# Nitrososphaera viennensis proteome with no added versus 0.25 mM inorganic carbon, pyruvate background

The ammonia-oxidizing archaeon Nitrososphaera viennensis fixes inorganic carbon through the 3-hydroxypropionate/4-hydroxybutyrate cycle. Here, pyruvate was added to scavenge hydrogen peroxide. Pyruvate reacts with peroxide and releases small amounts of CO2, so cultures with no added inorganic carbon still received a slow trickle of it. These severely carbon-limited cultures were compared with cultures given 0.25 mM inorganic carbon.

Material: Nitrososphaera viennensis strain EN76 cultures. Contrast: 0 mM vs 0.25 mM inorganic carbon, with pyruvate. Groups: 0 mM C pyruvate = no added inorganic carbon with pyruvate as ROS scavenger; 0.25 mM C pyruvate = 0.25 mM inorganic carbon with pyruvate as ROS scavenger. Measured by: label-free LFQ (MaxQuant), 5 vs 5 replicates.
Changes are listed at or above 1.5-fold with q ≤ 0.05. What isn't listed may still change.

Of 1052 proteins compared, 98 were higher and 153 lower in “0 mM C pyruvate” than in “0.25 mM C pyruvate”.

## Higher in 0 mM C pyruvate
- NVIE_014210 (Carboxypeptidase regulatory-like domain-containing protein)	25x, 5/5 agree
- NVIE_010650 (Uncharacterized protein)	19x, 5/5 agree
- NVIE_013000 (SnoaL-like domain-containing protein)	9.1x, 5/5 agree
- NVIE_028870 (3-demethylubiquinone-9 3-methyltransferase)	5.5x, 5/5 agree
- NVIE_020100 (Uncharacterized protein)	5x, 5/5 agree
- dps5 (Putative ferritin, Dps family protein)	4.8x, 5/5 agree
- NVIE_011900 (Putative pantothenate synthetase)	4x, 5/5 agree
- NVIE_016590 (Uncharacterized protein)	3.7x, 5/5 agree
- NVIE_020330 (Acetoacetyl-CoA thiolase)	3.2x, 5/5 agree
- NVIE_020320 (Putative nucleic-acid-binding protein)	3.1x, 5/5 agree
- NVIE_026590 (Uncharacterized protein)	3x, 5/5 agree
- NVIE_025950 (Uncharacterized protein)	2.9x, 5/5 agree
- NVIE_001180 (Uncharacterized protein)	2.7x, 5/5 agree
- NVIE_027290 (Uncharacterized protein)	2.6x, 5/5 agree
- guaB (Inosine-5-monophosphate dehydrogenase)	2.6x, 5/5 agree
- NVIE_014480 (Putative glyoxalase/bleomycin resistance domain protein)	2.6x, 5/5 agree
- panB (3-methyl-2-oxobutanoate hydroxymethyltransferase)	2.6x, 5/5 agree
- NVIE_028160 (Putative Naphthalene 1,2-dioxygenase system ferredoxin subunit)	2.5x, 5/5 agree
- mut (Methylmalonyl-CoA mutase, large subunit)	2.5x, 5/5 agree
- NVIE_017150 (Putative glyoxalase/bleomycin resistance domain protein)	2.5x, 5/5 agree
- NVIE_012010 (Uncharacterized protein)	2.4x, 5/5 agree
- NVIE_007130 (Putative FMN-binding pyridoxamine 5-phosphate oxidase)	2.4x, 5/5 agree
- NVIE_014350 (Uncharacterized protein)	2.4x, 5/5 agree
- NVIE_028690 (Methyl-accepting transducer domain-containing protein)	2.3x, 5/5 agree
- NVIE_019630 (Uncharacterized protein)	2.3x, 5/5 agree
- NVIE_015480 (Glyoxalase/Bleomycin resistance-like N-terminal domain-containing protein)	2.3x, 5/5 agree
- NVIE_023340 (Uncharacterized protein)	2.2x, 5/5 agree
- NVIE_028640 (Methylmalonyl-CoA mutase, small subunit, C-terminus)	2.2x, 5/5 agree
- NVIE_027950 (Small zinc finger protein HVO-2753-like zinc-binding pocket domain-containing protein)	2.2x, 5/5 agree
- NVIE_000010 (Peptidase)	2.2x, 5/5 agree
- NVIE_022130 (Uncharacterized protein)	2.1x, 5/5 agree
- NVIE_003100 (Uncharacterized protein)	2.1x, 5/5 agree
- NVIE_021310 (Putative membrane associated signal transduction histidine kinase, with phosphoacceptor and ATP binding domain)	2x, 4/4 agree
- gabD (Succinate-semialdehyde dehydrogenase)	2x, 5/5 agree
- NVIE_030150 (Thiamine-binding protein domain-containing protein)	2x, 5/5 agree
- NVIE_003620 (Deoxyribonuclease/rho motif-related TRAM domain containing protein)	2x, 5/5 agree
- NVIE_021230 (Putative O-methyltransferase)	2x, 5/5 agree
- NVIE_025250 (SnoaL-like domain-containing protein)	2x, 5/5 agree
- NVIE_011380 (Uncharacterized protein)	1.9x, 5/5 agree
- NVIE_028890 (Uncharacterized protein)	1.9x, 5/5 agree
- NVIE_014240 (Uncharacterized protein)	1.9x, 5/5 agree
- NVIE_030160 (Uncharacterized protein)	1.9x, 4/4 agree
- nudF (Putative NUDIX hydrolase)	1.9x, 5/5 agree
- NVIE_022410 (Rieske (2Fe-2S) domain-containing protein)	1.9x, 4/4 agree
- NVIE_014490 (DUF1428 domain-containing protein)	1.8x, 5/5 agree
- NVIE_020190 (Rieske 2Fe-2S iron-sulfur domain protein)	1.8x, 4/4 agree
- NVIE_008910 (UDP-N-acetylglucosamine 2-epimerase)	1.8x, 4/4 agree
- NVIE_029150 (Putative transcriptional regulator, AsnC family)	1.8x, 5/5 agree
- NVIE_022040 (PDZ domain-containing protein)	1.8x, 5/5 agree
- NVIE_020960 (Nudix hydrolase domain-containing protein)	1.8x, 5/5 agree
- sdhB (FeS-center protein of succinate dehydrogenase/fumarate reductase)	1.8x, 5/5 agree
- mngA (Mannosyl-3-phosphoglycerate synthase)	1.8x, 5/5 agree
- NVIE_015710 (Uncharacterized protein)	1.8x, 5/5 agree
- NVIE_2290 (Putative NADPH-dependent FMN reductase)	1.7x, 5/5 agree
- NVIE_014050 (Stomatin-like protein)	1.7x, 5/5 agree
- NVIE_001800 (Uncharacterized protein)	1.7x, 5/5 agree
- NVIE_016160 (Peptide/opine/nickel ABC uptake transporter, substrate-binding protein)	1.7x, 5/5 agree
- NVIE_030270 (SpaA-like prealbumin fold domain-containing protein)	1.7x, 5/5 agree
- sir (Putative ferredoxin-dependent sulfite reductase)	1.7x, 5/5 agree
- NVIE_005600 (Putative quinoprotein glucose/ sorbosone dehydrogenase)	1.7x, 5/5 agree
- NVIE_005300 (PUA domain containing protein)	1.7x, 5/5 agree
- NVIE_030140 (Putative rieske (2Fe-2S) domain protein)	1.7x, 5/5 agree
- NVIE_003190 (Uncharacterized protein)	1.7x, 5/5 agree
- NVIE_026520 (Uncharacterized protein)	1.7x, 5/5 agree
- NVIE_014260 (Uncharacterized protein)	1.6x, 4/4 agree
- NVIE_014970 (Putative nickel-responsive regulator)	1.6x, 5/5 agree
- NVIE_007970 (Putative FAD/NAD(P)-binding oxidoreductase)	1.6x, 5/5 agree
- NVIE_014570 (Nitrogen regulatory protein P-II)	1.6x, 5/5 agree
- NVIE_028260 (Oxidoreductase, aldo/keto reductase family)	1.6x, 5/5 agree
- NVIE_013530 (PEFG-CTERM sorting domain-containing protein)	1.6x, 5/5 agree
- NVIE_028850 (Acetyltransferase-like protein)	1.6x, 5/5 agree
- NVIE_021720 (Putative Sulfotransferase domain protein)	1.6x, 5/5 agree
- NVIE_016300 (GCN5-related N-acetyltransferase)	1.6x, 4/4 agree
- sdhA (Succinate dehydrogenase flavoprotein subunit/fumarate reductase)	1.6x, 5/5 agree
- NVIE_007180 (Beta-lactamase domain-containing protein)	1.6x, 5/5 agree
- NVIE_017000 (Luciferase domain-containing protein)	1.6x, 3/3 agree
- NVIE_029230 (Putative transcriptional regulator, ArsR family)	1.6x, 3/3 agree
- nadK (NAD kinase)	1.6x, 5/5 agree
- NVIE_028830 (Putative Pyridoxamine 5-phosphate oxidase)	1.6x, 5/5 agree
- adh4 (Putative NAD-dependent alcohol dehydrogenase)	1.6x, 5/5 agree
- NVIE_011710 (Putative TldD/pmbA family protein)	1.6x, 5/5 agree
- NVIE_024550 (Dodecin domain-containing protein)	1.6x, 5/5 agree
- NVIE_000570 (CARDB domain-containing protein)	1.6x, 5/5 agree
- NVIE_003920 (Nitrogen regulatory protein P-II)	1.6x, 5/5 agree
- NVIE_003120 (CoA-binding protein)	1.6x, 5/5 agree
- NVIE_012360 (Uncharacterized protein)	1.6x, 5/5 agree
- NVIE_024220 (Uncharacterized protein)	1.6x, 3/3 agree
- NVIE_022590 (Zinc-ribbon domain-containing protein)	1.5x, 5/5 agree
- NVIE_019900 (Uncharacterized protein)	1.5x, 5/5 agree
- ribH (6,7-dimethyl-8-ribityllumazine synthase)	1.5x, 5/5 agree
- NVIE_024610 (Uncharacterized protein)	1.5x, 5/5 agree
- hemB21 (Delta-aminolevulinic acid dehydratase)	1.5x, 5/5 agree
- NVIE_000480 (Putative cyclase/dehydrase)	1.5x, 4/4 agree
- pox (Putative pyruvate dehydrogenase/ pyruvate oxidase)	1.5x, 4/4 agree
- NVIE_0426 (Uncharacterized protein)	1.5x, 5/5 agree
- NVIE_023720 (Luciferase-like monooxygenase family protein)	1.5x, 5/5 agree
- NVIE_001500 (Uncharacterized protein)	1.5x, 5/5 agree

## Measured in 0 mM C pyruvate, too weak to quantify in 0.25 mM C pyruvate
- NVIE_026610 (Uncharacterized protein)	5/5 replicates

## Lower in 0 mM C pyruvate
- NVIE_024760 (Uncharacterized protein)	36x, 5/5 agree
- ths4 (Archaeal thermosome)	16x, 4/4 agree
- NVIE_027600 (Putative polyketide cyclase/dehydrase)	14x, 5/5 agree
- NVIE_029640 (Voltage-gated potassium channel beta subunit family protein)	13x, 5/5 agree
- glnB (Nitrogen regulatory protein P-II)	11x, 4/4 agree
- NVIE_022610 (DEAD-box ATP-dependent RNA helicase)	8x, 5/5 agree
- NVIE_1457 (Uncharacterized protein)	7.6x, 5/5 agree
- hcs (Putative hydroxymethylglutaryl-CoA synthase)	6.9x, 5/5 agree
- NVIE_0472 (Putative phosphate transport regulator)	6.6x, 2/2 agree
- NVIE_011100 (Putative transcriptional regulator)	6.2x, 4/4 agree
- cimA ((R)-citramalate synthase)	5.2x, 2/2 agree
- phaE (Putative poly(3-hydroxyalkanoate) synthase component)	4.6x, 4/4 agree
- ureA1 (Urease subunit gamma)	4.6x, 4/4 agree
- NVIE_022830 (Putative beta-lactamase domain protein)	4.2x, 5/5 agree
- cbiHC (Precorrin-3B methylase)	3.8x, 3/3 agree
- phaC (Poly(R)-hydroxyalkanoic acid synthase)	3.7x, 2/2 agree
- sufA (Fe-S cluster assembly protein sufA)	3.7x, 5/5 agree
- NVIE_013460 (Putative iron/lead transporter)	3.6x, 5/5 agree
- ureG (Urease accessory protein UreG)	3.2x, 2/2 agree
- thrC2 (Threonine synthase)	3.2x, 2/2 agree
- leuA (2-isopropylmalate synthase)	3x, 2/2 agree
- NVIE_011170 (Uncharacterized protein)	2.9x, 2/2 agree
- NVIE_002180 (Putative transcriptional regulator, TetR family (Modular protein))	2.9x, 5/5 agree
- leuC2 (3-isopropylmalate dehydratase large subunit)	2.9x, 5/5 agree
- hemA (Glutamyl-tRNA reductase)	2.9x, 3/3 agree
- NVIE_028610 (Methylmalonyl-CoA epimerase)	2.8x, 5/5 agree
- nusA (Probable transcription termination protein NusA)	2.8x, 5/5 agree
- NVIE_029650 (Putative transcriptional regulator, AsnC family)	2.7x, 4/4 agree
- NVIE_017710 (Putative NorQ like ATPase)	2.7x, 5/5 agree
- NVIE_005430 (Archaeal coiled-coil protein)	2.7x, 5/5 agree
- sufB (FeS cluster assembly protein SufB)	2.6x, 5/5 agree
- top6A (Topoisomerase IIB, subunitA)	2.6x, 3/3 agree
- cysM2 (Cysteine synthase)	2.6x, 5/5 agree
- NVIE_0759 (Putative amidophosphoribosyltransferase)	2.6x, 5/5 agree
- NVIE_014730 (Putative chaperonin Hsp60/Cpn60/TCP-1)	2.5x, 5/5 agree
- NVIE_010480 (Putative endoribonuclease L-PSP)	2.5x, 5/5 agree
- leuD2 (3-isopropylmalate dehydratase small subunit)	2.4x, 5/5 agree
- NVIE_014250 (Uncharacterized protein)	2.4x, 5/5 agree
- NVIE_003370 (Putative Zn-ribbon RNA-binding protein)	2.4x, 4/4 agree
- trxA2 (Thioredoxin)	2.3x, 5/5 agree
- NVIE_015500 (Putative HEAT repeat-containing PBS lyase)	2.3x, 5/5 agree
- NVIE_000080 (DUF2024 domain-containing protein)	2.3x, 5/5 agree
- NVIE_026390 (6-pyruvoyl tetrahydropterin synthase)	2.3x, 3/3 agree
- NVIE_026300 (DUF2024 family protein)	2.2x, 5/5 agree
- NVIE_026420 (ArnR1-like winged helix-turn-helix domain-containing protein)	2.2x, 5/5 agree
- NVIE_017900 (Putative pterin-4-alpha-carbinolamine dehydratase)	2.2x, 4/4 agree
- NVIE_023170 (Uncharacterized protein)	2.2x, 2/2 agree
- cobM (Precorrin-4 C11-methyltransferase)	2.1x, 5/5 agree
- thi4 (Thiamine thiazole synthase)	2.1x, 5/5 agree
- rlmE (Ribosomal RNA large subunit methyltransferase E)	2.1x, 3/3 agree
- hsp20-1 (Putative heat-shock protein Hsp20)	2.1x, 5/5 agree
- NVIE_007860 (Uncharacterized protein)	2.1x, 5/5 agree
- NVIE_002020 (Putative hemerythrin HHE cation binding domain protein)	2x, 4/4 agree
- NVIE_002920 (Uncharacterized protein)	2x, 2/2 agree
- NVIE_008360 (Uncharacterized protein)	2x, 3/3 agree
- sufC (Putative FeS assembly ATPase SufC)	2x, 5/5 agree
- dps4 (Ferritin, Dps family protein)	2x, 4/4 agree
- rpoP (DNA-directed RNA polymerase, subunit P)	2x, 5/5 agree
- NVIE_004260 (dUTPase superfamily protein)	2x, 5/5 agree
- rpoL (Putative DNA-directed RNA polymerase subunit L)	2x, 4/4 agree
- NVIE_028580 (ABC efflux transporter, ATP-binding protein)	2x, 5/5 agree
- NVIE_001550 (Sjogrens syndrome scleroderma autoantigen 1)	2x, 5/5 agree
- ef1b (Elongation factor 1-beta)	1.9x, 5/5 agree
- tfb3 (Transcription initiation factor IIB)	1.9x, 2/2 agree
- lsrF (Putative aldolase LsrF)	1.9x, 5/5 agree
- NVIE_020390 (Putative helix-turn-helix domain-containing protein)	1.9x, 3/3 agree
- serB (Phosphoserine phosphatase SerB)	1.9x, 4/4 agree
- argB (Putative)	1.9x, 5/5 agree
- tktB (Transketolase, C-terminal subunit)	1.9x, 5/5 agree
- NVIE_016510 (Putative lysine biosynthesis protein LysW)	1.9x, 4/5 agree
- nnrE (NAD(P)H-hydrate epimerase)	1.9x, 5/5 agree
- sufS (Cysteine desulfurase/selenocysteine lyase)	1.9x, 5/5 agree
- NVIE_011780 (Putative Ferritin superfamily protein)	1.9x, 5/5 agree
- lysX2 (Lysine biosynthesis enzyme)	1.9x, 5/5 agree
- NVIE_007040 (Methyltransferase type 12)	1.9x, 5/5 agree
- NVIE_017610 (ABC transporter-related RNase L inhibitor)	1.9x, 5/5 agree
- NVIE_022540 (Putative Sm-like ribonucleoprotein, core (Modular protein))	1.8x, 5/5 agree
- NVIE_028570 (CARDB domain-containing protein)	1.8x, 5/5 agree
- sufD (Putative FeS cluster assembly protein sufD)	1.8x, 5/5 agree
- NVIE_003690 (TRAM domain-containing protein)	1.8x, 5/5 agree
- rpl13p (50S ribosomal protein L13)	1.8x, 5/5 agree
- NVIE_011700 (Putative digeranylgeranylglycerophospholipid reductase)	1.8x, 2/2 agree
- NVIE_010760 (Thioredoxin domain-containing protein)	1.8x, 2/2 agree
- NVIE_028560 (ABC efflux transporter, FtsX-domain permease protein)	1.8x, 5/5 agree
- NVIE_013340 (Nitrogen regulatory protein P-II)	1.8x, 5/5 agree
- rpl2p (50S ribosomal protein L2)	1.8x, 5/5 agree
- NVIE_016830 (DUF87 domain-containing protein)	1.8x, 5/5 agree
- grpE (Protein GrpE)	1.8x, 5/5 agree
- NVIE_012330 (Putative methionine--tRNA ligase)	1.8x, 5/5 agree
- NVIE_007830 (DUF1512 domain-containing protein)	1.7x, 5/5 agree
- rpl30e (50S ribosomal protein L30e)	1.7x, 4/4 agree
- NVIE_012340 (PAC2 family protein)	1.7x, 5/5 agree
- lysW (Alpha-aminoadipate carrier protein LysW)	1.7x, 4/5 agree
- NVIE_013750 (Alkyl hydroperoxide reductase)	1.7x, 5/5 agree
- rpl10p (50S ribosomal protein L10)	1.7x, 5/5 agree
- NVIE_005630 (Uncharacterized protein)	1.7x, 5/5 agree
- NVIE_017560 (Putative ribosomal-protein-alanine acetyltransferase)	1.7x, 5/5 agree
- rps28e (30S ribosomal protein S28e)	1.7x, 5/5 agree
- argD1 (Acetylornithine and succinylornithine aminotransferase)	1.6x, 5/5 agree
- dps2 (Putative ferritin, Dps family protein)	1.6x, 5/5 agree
- NVIE_013790 (Transcriptional regulator)	1.6x, 5/5 agree
- ilvD (Dihydroxy-acid dehydratase)	1.6x, 5/5 agree
- NVIE_027440 (Activator of Hsp90 ATPase 1 family protein)	1.6x, 5/5 agree
- NVIE_020280 (Putative anaerobic ribonucleoside-triphosphate reductase)	1.6x, 5/5 agree
- NVIE_1757 (Putative RNA polymerase subunit, Rpc34-like)	1.6x, 5/5 agree
- NVIE_001930 (Putative sensor protein)	1.6x, 5/5 agree
- cysM1 (Putative cysteine synthase)	1.6x, 5/5 agree
- NVIE_001140 (HEAT repeat domain-containing protein)	1.6x, 2/2 agree
- NVIE_003460 (Putative transcription elongation factor NusA)	1.6x, 5/5 agree
- NVIE_021500 (HTH arsR-type domain-containing protein)	1.6x, 5/5 agree
- NVIE_025170 (Uncharacterized protein)	1.6x, 5/5 agree
- NVIE_012790 (TFIIB-type domain-containing protein)	1.6x, 5/5 agree
- NVIE_029940 (Uncharacterized protein)	1.6x, 5/5 agree
- argC (Putative)	1.6x, 5/5 agree
- NVIE_020830 (Putative enzyme)	1.6x, 4/4 agree
- gltA (Citrate synthase)	1.6x, 4/5 agree
- NVIE_002030 (Uncharacterized protein)	1.6x, 3/3 agree
- NVIE_002710 (DUF59 domain-containing protein)	1.6x, 2/2 agree
- NVIE_024000 (Putative thioredoxin (Modular protein))	1.6x, 5/5 agree
- NVIE_025900 (ABC uptake transporter, ATP-binding protein)	1.6x, 4/4 agree
- NVIE_029920 (HNH nuclease domain-containing protein)	1.5x, 2/2 agree
- NVIE_002800 (Uncharacterized protein)	1.5x, 5/5 agree
- dys1 (Deoxyhypusine synthase)	1.5x, 5/5 agree
- NVIE_024190 (Blue (type 1) copper domain-containing protein)	1.5x, 5/5 agree
- nac (Nascent polypeptide-associated complex protein)	1.5x, 5/5 agree
- NVIE_003770 (Iron-sulfur cluster carrier protein)	1.5x, 5/5 agree
- NVIE_020560 (Putative molybdopterin biosynthesis protein MoeB)	1.5x, 5/5 agree
- rps5p (30S ribosomal protein S5p)	1.5x, 5/5 agree
- NVIE_006260 (Putative CoA-binding domain protein)	1.5x, 5/5 agree
- rpl15e (50S ribosomal protein L15e)	1.5x, 5/5 agree
- NVIE_0230 (Uncharacterized protein)	1.5x, 4/4 agree
- NVIE_006580 (Putative metal-dependent RNase with beta-lactamase domain)	1.5x, 5/5 agree
- NVIE_008090 (TPR repeat protein)	1.5x, 5/5 agree
- NVIE_020370 (Putative carbon-nitrogen hydrolase)	1.5x, 5/5 agree
- iscS (Cysteine desulfurase)	1.5x, 4/4 agree

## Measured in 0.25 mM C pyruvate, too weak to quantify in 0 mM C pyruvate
- NVIE_019250 (Multicopper oxidase type 3)	5/5 replicates
- NVIE_017960 (Carbonate dehydratase)	5/5 replicates
- cdvC (AAA-type ATPase domain-containing putative archaeal cell division protein Vps4 (CdvC))	5/5 replicates
- psmA2 (Proteasome, subunit alpha)	5/5 replicates
- cdvA (Putative archaeal cell division protein CdvA with coiled-coil domain)	5/5 replicates
- aniA (Multicopper oxidase type 3)	5/5 replicates
- NVIE_014280 (Transcriptional regulator, ArsR family)	5/5 replicates
- NVIE_004810 (SNF7-domain-containing protein)	5/5 replicates
- NVIE_001320 (Phasin domain-containing protein)	5/5 replicates
- NVIE_025970 (Putative DNA/RNA-binding protein Alba)	5/5 replicates
- NVIE_018700 (SNF7-domain-containing protein)	5/5 replicates
- NVIE_014300 (Copper resistance protein CopC/CopD)	5/5 replicates
- flaB3 (Flagellin)	4/5 replicates
- NVIE_015130 (CBS and Zinc Finger C2H2 domain-containing membrane protein)	5/5 replicates
- thiC (Phosphomethylpyrimidine synthase)	5/5 replicates
- psmB3 (Proteasome subunit beta)	5/5 replicates
- cofH2 (FO synthase subunit 2)	5/5 replicates
- NVIE_012860 (Uncharacterized protein)	5/5 replicates

Acetoacetyl-CoA thiolase and both methylmalonyl-CoA mutase subunits from the carbon fixation cycle rise under severe limitation. The polyhydroxyalkanoate synthase components PhaC and PhaE fall, as do the leucine biosynthesis enzymes LeuA and LeuC2 and the citramalate synthase CimA. The P-II regulator GlnB drops about elevenfold while another P-II protein (NVIE_003920) rises slightly, and the cell-division proteins CdvA and CdvC were not detected under limitation.